== TOM40, Mitochondrial import receptor subunit TOM40 in Saccharomyces cerevisiae ==

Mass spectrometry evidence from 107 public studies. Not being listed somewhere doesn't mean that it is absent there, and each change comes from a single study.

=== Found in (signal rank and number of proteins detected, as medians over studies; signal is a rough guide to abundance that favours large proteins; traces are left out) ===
- colonies: rank 490 of 2500 (1 study)
- cultured cells: rank 560 of 2900 (87 studies, middle half 450 to 680)
- meiotic cells: rank 650 of 2600 (1 study)

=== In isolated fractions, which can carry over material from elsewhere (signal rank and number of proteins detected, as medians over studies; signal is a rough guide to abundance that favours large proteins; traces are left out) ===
- cultured cells, vacuolar membrane: rank 37 of 2600 (1 study)
- cultured cells, mitochondria: rank 71 of 2600 (7 studies, 44 to 230)
- cultured cells, 3,000 g pellet: rank 95 of 3900 (1 study)
- cultured cells, carbonate-washed membranes: rank 110 of 2900 (1 study)
- cultured cells, 1,000 g pellet: rank 130 of 3900 (1 study)
- cultured cells, insoluble fraction: rank 180 of 3000 (2 studies)
- cultured cells, 6,000 g pellet: rank 250 of 4000 (1 study)
- cultured cells, ER membranes, Elo3 immunoisolation: rank 230 of 2100 (1 study)
- cultured cells, crude membranes: rank 400 of 3500 (1 study)
- cultured cells, nucleus: rank 500 of 3400 (2 studies, 57 to 950)
- cultured cells, ER membranes, Rtn1 immunoisolation: rank 400 of 1600 (1 study)
- cultured cells, ribosomes: rank 430 of 1900 (1 study)
- cultured cells, soluble fraction: rank 350 of 1200 (1 study)
- cultured cells, chromatin: rank 1200 of 4300 (2 studies, 1200 to 1300)

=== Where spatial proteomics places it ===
- mitochondrion: yeast cells

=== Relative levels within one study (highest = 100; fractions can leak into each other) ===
- fractions of cultured cells: carbonate-washed membranes 100, ER membranes, Rtn1 immunoisolation 72, crude membranes 43, whole 26
- fractions of cultured cells: 100 kDa filter retentate 100, 50 kDa filter retentate 24, 30 kDa filter retentate 19
- fractions of cultured cells: 3,000 g pellet 100, 1,000 g pellet 80, 6,000 g pellet 27, 12,000 g pellet 1, down to 78,000 g pellet 1

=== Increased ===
- nitrogen limitation (C/N 50) vs carbon limitation [Saccharomyces cerevisiae chemostat cultures at dilution rate 0.2 per hour]: 1.9× (n=2)
- NatA catalytic subunit (naa10) knockout vs wild type, both in synthetic complete medium at 30 °C [BY4741 yeast cells]: 1.5× (n=4)
- NatA knockout vs wild type, both grown on glycerol [BY4741 yeast cells]: 1.6× (n=3)
- 42 °C for 60 min vs 25 °C, wild type [Saccharomyces cerevisiae cells]: 3.5× (n=3)

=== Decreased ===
- 46 °C for 30 min vs 25 °C [soluble fraction of Saccharomyces cerevisiae cultures]: 4.9× (n=3)
- ups1Δ vs wild type [Saccharomyces cerevisiae cells grown in synthetic complete glucose medium]: 2.3× (n=4)
- 37 °C for 60 min vs 25 °C, Hsf1-depleted Msn2/4-deleted cells [Saccharomyces cerevisiae cells]: 13× (n=3)
- Hsf1 depletion with Msn2/Msn4 deletion vs wild type, at 42 °C for 60 min [Saccharomyces cerevisiae cells]: 3.8× (n=3)
- desiccated and rehydrated soluble fraction vs total lysate [clarified lysate of Saccharomyces cerevisiae BY4742 cells from log-phase culture]: 7.9× (n=3)
- prior heat shock vs no heat shock, 1 h glucose starvation [haploid Saccharomyces cerevisiae cells grown in SCD medium]: 1.6× (n=4)
- Sam37 S194E,S199E,T201E phosphomimetic mutant vs wild type, both at 37 °C [mitochondria isolated from Saccharomyces cerevisiae YPH499 cells]: 3.4× (n=4)

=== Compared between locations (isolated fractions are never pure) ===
- pellet vs supernatant fraction, unstressed [high-speed sedimentation fractions of cross-linked lysate of Saccharomyces cerevisiae cells expressing Myc-tagged Tpk3]: 1.9× higher (n=3)
- Elo3-isolated ER membranes vs whole cell lysate [Saccharomyces cerevisiae cells expressing Elo3 bait grown in SCD complete medium]: 5.5× higher (n=3)
- Rtn1-isolated ER membranes vs whole cell lysate [Saccharomyces cerevisiae cells expressing Rtn1 bait grown in SCD complete medium]: 6.7× higher (n=3)

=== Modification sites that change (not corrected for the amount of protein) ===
- S11 phosphorylation (P23644): rapamycin for 1 h vs untreated, in npr1 deletion cells [Saccharomyces cerevisiae cells grown in synthetic dextrose complete medium]: 1.6× lower (n=3)
- S11 phosphorylation (P23644): nitrogen starvation vs exponential growth, wild type [Saccharomyces cerevisiae wild-type cells grown in synthetic dextrose complete medium]: 1.6× lower (n=6)